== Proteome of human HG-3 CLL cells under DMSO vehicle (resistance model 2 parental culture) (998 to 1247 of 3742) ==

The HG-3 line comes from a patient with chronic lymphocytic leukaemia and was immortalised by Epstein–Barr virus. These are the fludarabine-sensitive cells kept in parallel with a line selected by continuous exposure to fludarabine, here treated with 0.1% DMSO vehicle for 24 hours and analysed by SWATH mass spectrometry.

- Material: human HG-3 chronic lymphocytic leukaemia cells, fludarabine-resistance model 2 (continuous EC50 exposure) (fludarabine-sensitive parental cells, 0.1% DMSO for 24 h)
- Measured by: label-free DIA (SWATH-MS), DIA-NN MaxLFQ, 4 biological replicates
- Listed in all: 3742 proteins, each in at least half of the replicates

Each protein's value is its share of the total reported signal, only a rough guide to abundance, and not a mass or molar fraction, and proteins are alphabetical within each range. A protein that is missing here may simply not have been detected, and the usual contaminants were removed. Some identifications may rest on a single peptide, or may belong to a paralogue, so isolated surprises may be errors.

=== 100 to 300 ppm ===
gene	accession	name
AAAS	Q9NRG9	Aladin
AAMP	Q13685	Angio-associated migratory cell protein
ABCF3	Q9NUQ8	ATP-binding cassette sub-family F member 3
ACACA	Q13085	Acetyl-CoA carboxylase 1
ACADVL	P49748	Very long-chain specific acyl-CoA dehydrogenase, mitochondrial
ADK	P55263	Adenosine kinase
ADRM1	Q16186	Proteasomal ubiquitin receptor ADRM1
AKR1B1	P15121	Aldo-keto reductase family 1 member B1
ALDH6A1	Q02252	Methylmalonate-semialdehyde/malonate-semialdehyde dehydrogenase [acylating], mitochondrial
AP1G1	O43747	AP-1 complex subunit gamma-1
APOL2	Q9BQE5	Apolipoprotein L2
APPL1	Q9UKG1	DCC-interacting protein 13-alpha
AQR	O60306	RNA helicase aquarius
ARHGAP1	Q07960	Rho GTPase-activating protein 1
ARHGAP17	Q68EM7	Rho GTPase-activating protein 17
ARHGEF1	Q92888	Rho guanine nucleotide exchange factor 1
ASL	P04424	Argininosuccinate lyase
ATP1B3	P54709	Sodium/potassium-transporting ATPase subunit beta-3
ATP5PB	P24539	ATP synthase peripheral stalk subunit b, mitochondrial
ATP6V1B2	P21281	V-type proton ATPase subunit B, brain isoform
ATP6V1E1	P36543	V-type proton ATPase subunit E 1
BOP1	Q14137	Ribosome biogenesis protein BOP1
BST2	Q10589	Bone marrow stromal antigen 2
CARS1	P49589	Cysteine--tRNA ligase, cytoplasmic
CASP3	P42574	Caspase-3
CCDC12	Q8WUD4	Coiled-coil domain-containing protein 12
CD2BP2	O95400	CD2 antigen cytoplasmic tail-binding protein 2
CDK5RAP3	Q96JB5	CDK5 regulatory subunit-associated protein 3
CELF1	Q92879	CUGBP Elav-like family member 1
CEPT1	Q9Y6K0	Choline/ethanolaminephosphotransferase 1
CKAP5	Q14008	Cytoskeleton-associated protein 5
COPE	O14579	Coatomer subunit epsilon
COPS2	P61201	COP9 signalosome complex subunit 2
COPS4	Q9BT78	COP9 signalosome complex subunit 4
COPS8	Q99627	COP9 signalosome complex subunit 8
COX17	Q14061	Cytochrome c oxidase copper chaperone
CPNE1	Q99829	Copine-1
CPSF6	Q16630	Cleavage and polyadenylation specificity factor subunit 6
CSRP1	P21291	Cysteine and glycine-rich protein 1
CTBP1	Q13363	C-terminal-binding protein 1
CYCS	P99999	Cytochrome c
DCXR	Q7Z4W1	L-xylulose reductase
DDRGK1	Q96HY6	DDRGK domain-containing protein 1
DDX18	Q9NVP1	ATP-dependent RNA helicase DDX18
DHCR7	Q9UBM7	7-dehydrocholesterol reductase
DIS3	Q9Y2L1	Exosome complex exonuclease RRP44
DKC1	O60832	H/ACA ribonucleoprotein complex subunit DKC1
DNAJB1	P25685	DnaJ homolog subfamily B member 1
DNAJC7	Q99615	DnaJ homolog subfamily C member 7
DNM1L	O00429	Dynamin-1-like protein
DNPEP	Q9ULA0	Aspartyl aminopeptidase
DOCK2	Q92608	Dedicator of cytokinesis protein 2
DPM1	O60762	Dolichol-phosphate mannosyltransferase subunit 1
DYNC1LI1	Q9Y6G9	Cytoplasmic dynein 1 light intermediate chain 1
EBNA1BP2	Q99848	Probable rRNA-processing protein EBP2
EIF3G	O75821	Eukaryotic translation initiation factor 3 subunit G
EIF3K	Q9UBQ5	Eukaryotic translation initiation factor 3 subunit K
EMC1	Q8N766	ER membrane protein complex subunit 1
EMD	P50402	Emerin
ENSA	O43768	Alpha-endosulfine
ERAP1	Q9NZ08	Endoplasmic reticulum aminopeptidase 1
ERGIC1	Q969X5	Endoplasmic reticulum-Golgi intermediate compartment protein 1
ERO1A	Q96HE7	ERO1-like protein alpha
ESD	P10768	S-formylglutathione hydrolase
EXOSC4	Q9NPD3	Exosome complex component RRP41
F11R	Q9Y624	Junctional adhesion molecule A
FDPS	P14324	Farnesyl pyrophosphate synthase
FIP1L1	Q6UN15	Pre-mRNA 3'-end-processing factor FIP1
FKBP3	Q00688	Peptidyl-prolyl cis-trans isomerase FKBP3
FKBP8	Q14318	Peptidyl-prolyl cis-trans isomerase FKBP8
FRG1	Q14331	Protein FRG1
FSCN1	Q16658	Fascin
FUBP3	Q96I24	Far upstream element-binding protein 3
GCA	P28676	Grancalcin
GDI1	P31150	Rab GDP dissociation inhibitor alpha
GM2A	P17900	Ganglioside GM2 activator
GNAS	Q5JWF2	Guanine nucleotide-binding protein G(s) subunit alpha isoforms XLas
GNB2	P62879	Guanine nucleotide-binding protein G(I)/G(S)/G(T) subunit beta-2
GON4L	Q3T8J9	GON-4-like protein
GPKOW	Q92917	G-patch domain and KOW motifs-containing protein
GPS1	Q13098	COP9 signalosome complex subunit 1
GRK2	P25098	Beta-adrenergic receptor kinase 1
GSDMD	P57764	Gasdermin-D
GSS	P48637	Glutathione synthetase
GSTP1	P09211	Glutathione S-transferase P
HACD3	Q9P035	Very-long-chain (3R)-3-hydroxyacyl-CoA dehydratase 3
HCFC1	P51610	Host cell factor 1
HEATR1	Q9H583	HEAT repeat-containing protein 1
HMGB2	P26583	High mobility group protein B2
HSPA14	Q0VDF9	Heat shock 70 kDa protein 14
HTATSF1	O43719	17S U2 SnRNP complex component HTATSF1
IDH3B	O43837	Isocitrate dehydrogenase [NAD] subunit beta, mitochondrial
IDI1	Q13907	Isopentenyl-diphosphate Delta-isomerase 1
IFI35	P80217	Interferon-induced 35 kDa protein
IGF2BP3	O00425	Insulin-like growth factor 2 mRNA-binding protein 3
IMP4	Q96G21	U3 small nucleolar ribonucleoprotein protein IMP4
JPT1	Q9UK76	Jupiter microtubule associated homolog 1
KTN1	Q86UP2	Kinectin
LAMTOR5	O43504	Ragulator complex protein LAMTOR5
LARS1	Q9P2J5	Leucine--tRNA ligase, cytoplasmic
LRRC40	Q9H9A6	Leucine-rich repeat-containing protein 40
LRRC47	Q8N1G4	Leucine-rich repeat-containing protein 47
LSM2	Q9Y333	U6 snRNA-associated Sm-like protein LSm2
LSM7	Q9UK45	U6 snRNA-associated Sm-like protein LSm7
LTA4H	P09960	Leukotriene A-4 hydrolase
M6PR	P20645	Cation-dependent mannose-6-phosphate receptor
MANF	P55145	Mesencephalic astrocyte-derived neurotrophic factor
MAP4K1	Q92918	Mitogen-activated protein kinase kinase kinase kinase 1
MAPK3	P27361	Mitogen-activated protein kinase 3
ME2	P23368	NAD-dependent malic enzyme, mitochondrial
MFAP1	P55081	Microfibrillar-associated protein 1
MIX23	Q4VC31	Protein MIX23
MRPL13	Q9BYD1	Large ribosomal subunit protein uL13m
MRPL21	Q7Z2W9	Large ribosomal subunit protein bL21m
MRPL58	Q14197	Large ribosomal subunit protein mL62
MRPS28	Q9Y2Q9	Small ribosomal subunit protein bS1m
MRS2	Q9HD23	Magnesium transporter MRS2 homolog, mitochondrial
MRTO4	Q9UKD2	mRNA turnover protein 4 homolog
MTHFD1L	Q6UB35	Monofunctional C1-tetrahydrofolate synthase, mitochondrial
NAPG	Q99747	Gamma-soluble NSF attachment protein
NCBP2	P52298	Nuclear cap-binding protein subunit 2
NDUFA10	O95299	NADH dehydrogenase [ubiquinone] 1 alpha subcomplex subunit 10, mitochondrial
NDUFB10	O96000	NADH dehydrogenase [ubiquinone] 1 beta subcomplex subunit 10
NDUFV1	P49821	NADH dehydrogenase [ubiquinone] flavoprotein 1, mitochondrial
NECAP2	Q9NVZ3	Adaptin ear-binding coat-associated protein 2
NFKB1	P19838	Nuclear factor NF-kappa-B p105 subunit
NHERF1	O14745	Na(+)/H(+) exchange regulatory cofactor NHE-RF1
NHP2	Q9NX24	H/ACA ribonucleoprotein complex subunit 2
NNT	Q13423	NAD(P) transhydrogenase, mitochondrial
NUBP1	P53384	Cytosolic Fe-S cluster assembly factor NUBP1
NUCKS1	Q9H1E3	Nuclear ubiquitous casein and cyclin-dependent kinase substrate 1
NUDCD1	Q96RS6	NudC domain-containing protein 1
NUDT3	O95989	Diphosphoinositol polyphosphate phosphohydrolase 1
NUMA1	Q14980	Nuclear mitotic apparatus protein 1
NUP37	Q8NFH4	Nucleoporin Nup37
NUP88	Q99567	Nuclear pore complex protein Nup88
OCIAD1	Q9NX40	OCIA domain-containing protein 1
PCBD1	P61457	Pterin-4-alpha-carbinolamine dehydratase
PDCD11	Q14690	Protein RRP5 homolog
PDCL3	Q9H2J4	Phosducin-like protein 3
PDE12	Q6L8Q7	2',5'-phosphodiesterase 12
PDXK	O00764	Pyridoxal kinase
PELP1	Q8IZL8	Proline-, glutamic acid- and leucine-rich protein 1
PFKM	P08237	ATP-dependent 6-phosphofructokinase, muscle type
PLEC	Q15149	Plectin
PMPCA	Q10713	Mitochondrial-processing peptidase subunit alpha
PNN	Q9H307	Pinin
POLD2	P49005	DNA polymerase delta subunit 2
POLDIP2	Q9Y2S7	Polymerase delta-interacting protein 2
POLR1C	O15160	DNA-directed RNA polymerases I and III subunit RPAC1
POR	P16435	NADPH--cytochrome P450 reductase
PPIH	O43447	Peptidyl-prolyl cis-trans isomerase H
PPIL1	Q9Y3C6	Peptidyl-prolyl cis-trans isomerase-like 1
PPP1CB	P62140	Serine/threonine-protein phosphatase PP1-beta catalytic subunit
PPP1R7	Q15435	Protein phosphatase 1 regulatory subunit 7
PPP6R1	Q9UPN7	Serine/threonine-protein phosphatase 6 regulatory subunit 1
PRDX4	Q13162	Peroxiredoxin-4
PREP	P48147	Prolyl endopeptidase
PRMT1	Q99873	Protein arginine N-methyltransferase 1
PRPF38B	Q5VTL8	Pre-mRNA-splicing factor 38B
PSAP	P07602	Prosaposin
PSMB10	P40306	Proteasome subunit beta type-10
PSMB4	P28070	Proteasome subunit beta type-4
PSMC5	P62195	26S proteasome regulatory subunit 8
PSMD4	P55036	26S proteasome non-ATPase regulatory subunit 4
PSMD8	P48556	26S proteasome non-ATPase regulatory subunit 8
PSPC1	Q8WXF1	Paraspeckle component 1
PTBP2	Q9UKA9	Polypyrimidine tract-binding protein 2
RAB27A	P51159	Ras-related protein Rab-27A
RAB5C	P51148	Ras-related protein Rab-5C
RAB9A	P51151	Ras-related protein Rab-9A
RAC1	P63000	Ras-related C3 botulinum toxin substrate 1
RAD21	O60216	Double-strand-break repair protein rad21 homolog
RAD23A	P54725	UV excision repair protein RAD23 homolog A
RAD50	Q92878	DNA repair protein RAD50
RANBP3	Q9H6Z4	Ran-binding protein 3
RANGAP1	P46060	Ran GTPase-activating protein 1
RBM17	Q96I25	Splicing factor 45
RBM25	P49756	RNA-binding protein 25
RBM39	Q14498	RNA-binding protein 39
RDH11	Q8TC12	Retinol dehydrogenase 11
RFC2	P35250	Replication factor C subunit 2
RNPEP	Q9H4A4	Aminopeptidase B
RPA2	P15927	Replication protein A 32 kDa subunit
RPIA	P49247	Ribose-5-phosphate isomerase
RPS20	P60866	Small ribosomal subunit protein uS10
RRP15	Q9Y3B9	RRP15-like protein
RUNX3	Q13761	Runt-related transcription factor 3
SAMM50	Q9Y512	Sorting and assembly machinery component 50 homolog
SCCPDH	Q8NBX0	Saccharopine dehydrogenase-like oxidoreductase
SCFD1	Q8WVM8	Sec1 family domain-containing protein 1
SCP2	P22307	Sterol carrier protein 2
SEC24C	P53992	Protein transport protein Sec24C
SF3B4	Q15427	Splicing factor 3B subunit 4
SH3BGRL	O75368	Adapter SH3BGRL
SLC25A12	O75746	Electrogenic aspartate/glutamate antiporter SLC25A12, mitochondrial
SMARCA2	P51531	SWI/SNF-related matrix-associated actin-dependent regulator of chromatin subfamily A member 2
SMC2	O95347	Structural maintenance of chromosomes protein 2
SMC3	Q9UQE7	Structural maintenance of chromosomes protein 3
SMC4	Q9NTJ3	Structural maintenance of chromosomes protein 4
SMN1	Q16637	Survival motor neuron protein
SNRNP40	Q96DI7	U5 small nuclear ribonucleoprotein 40 kDa protein
SNRPA	P09012	U1 small nuclear ribonucleoprotein A
SNX2	O60749	Sorting nexin-2
SNX5	Q9Y5X3	Sorting nexin-5
SRP72	O76094	Signal recognition particle subunit SRP72
SSB	P05455	Lupus La protein
STRAP	Q9Y3F4	Serine-threonine kinase receptor-associated protein
STT3A	P46977	Dolichyl-diphosphooligosaccharide--protein glycosyltransferase subunit STT3A
SUGT1	Q9Y2Z0	Protein SGT1 homolog
SUPT4H1	P63272	Transcription elongation factor SPT4
SYPL1	Q16563	Synaptophysin-like protein 1
TAP2	Q03519	Antigen peptide transporter 2
TARDBP	Q13148	TAR DNA-binding protein 43
TFAM	Q00059	Transcription factor A, mitochondrial
TFG	Q92734	Protein TFG
THOP1	P52888	Thimet oligopeptidase
TIMM44	O43615	Mitochondrial import inner membrane translocase subunit TIM44
TIMM8A	O60220	Mitochondrial import inner membrane translocase subunit Tim8 A
TNPO3	Q9Y5L0	Transportin-3
TOP2B	Q02880	DNA topoisomerase 2-beta
TRIM22	Q8IYM9	E3 ubiquitin-protein ligase TRIM22
TRIM25	Q14258	E3 ubiquitin/ISG15 ligase TRIM25
TRIP10	Q15642	Cdc42-interacting protein 4
TRMT10C	Q7L0Y3	tRNA methyltransferase 10 homolog C
TRPV2	Q9Y5S1	Transient receptor potential cation channel subfamily V member 2
TTLL12	Q14166	Tubulin--tyrosine ligase-like protein 12
TXNDC5	Q8NBS9	Thioredoxin domain-containing protein 5
TYMP	P19971	Thymidine phosphorylase
UBA2	Q9UBT2	SUMO-activating enzyme subunit 2
UBA3	Q8TBC4	NEDD8-activating enzyme E1 catalytic subunit
UBAP2L	Q14157	Ubiquitin-associated protein 2-like
UBE2L3	P68036	Ubiquitin-conjugating enzyme E2 L3
UBTF	P17480	Nucleolar transcription factor 1
UGGT1	Q9NYU2	UDP-glucose:glycoprotein glucosyltransferase 1
USO1	O60763	General vesicular transport factor p115
USP39	Q53GS9	Ubiquitin carboxyl-terminal hydrolase 39
UTP18	Q9Y5J1	U3 small nucleolar RNA-associated protein 18 homolog
UTP4	Q969X6	U3 small nucleolar RNA-associated protein 4 homolog
VAPA	Q9P0L0	Vesicle-associated membrane protein-associated protein A
VBP1	P61758	Prefoldin subunit 3
WBP11	Q9Y2W2	WW domain-binding protein 11
WDFY4	Q6ZS81	WD repeat- and FYVE domain-containing protein 4
WRAP53	Q9BUR4	Telomerase Cajal body protein 1
XPNPEP1	Q9NQW7	Xaa-Pro aminopeptidase 1
XPO5	Q9HAV4	Exportin-5
XRN1	Q8IZH2	5'-3' exoribonuclease 1
YBX3	P16989	Y-box-binding protein 3
ZC3HAV1	Q7Z2W4	Zinc finger CCCH-type antiviral protein 1
ZPR1	O75312	Zinc finger protein ZPR1